Homo sapiens ATP6V1E2 (V-type proton ATPase subunit E 2) [Q96A05]

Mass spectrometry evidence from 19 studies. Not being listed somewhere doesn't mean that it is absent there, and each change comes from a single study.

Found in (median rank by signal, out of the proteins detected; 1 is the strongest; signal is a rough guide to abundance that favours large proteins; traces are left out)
* trophectoderm-like cells [#1900 of 8600 (1 study)]
* sperm [#1300 of 3300 (8 studies, middle half 1200 to 1400)]
* neuroepithelial stem cells [#1700 of 3200 (1 study)]
* differentiated neurons [#1800 of 3200 (1 study)]
* spleen [#2100 of 3200 (1 study)]
* aortic smooth muscle cells [#2900 of 5300 (1 study)]
* medulloblastoma [#3700 of 7200 (1 study)]
* BE(2)-C cells [#4800 of 7400 (1 study)]

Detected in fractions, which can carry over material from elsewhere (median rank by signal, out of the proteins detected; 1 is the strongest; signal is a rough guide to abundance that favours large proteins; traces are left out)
* middle frontal gyrus, membranes [#500 of 1700 (1 study)]

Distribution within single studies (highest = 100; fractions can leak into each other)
* SK-MEL-3 cells 100, G-361 cells 65, SH-4 cells 54, SK-MEL-1 cells 47, down to A375 cells 18

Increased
* differentiation for 10 days vs undifferentiated, wild type, in human SH-SY5Y neuroblastoma cells: quantified only in WT differentiated 10 (n=3)
* 2% DMSO vs N2B27 medium without DMSO, in human naive pluripotent stem cells differentiated in 2D culture toward trophectoderm: 1.8-fold

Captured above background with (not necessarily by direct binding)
* Sid bait pull-down vs resin without bait, untreated cells, in Sid-bait resin pull-downs from human cultured cells: 8.5-fold (n=3)

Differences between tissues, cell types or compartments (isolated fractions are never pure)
* late vs early endosomes, infected without amphotericin B, in Homo sapiens A549 cells: 3.6-fold higher (n=3)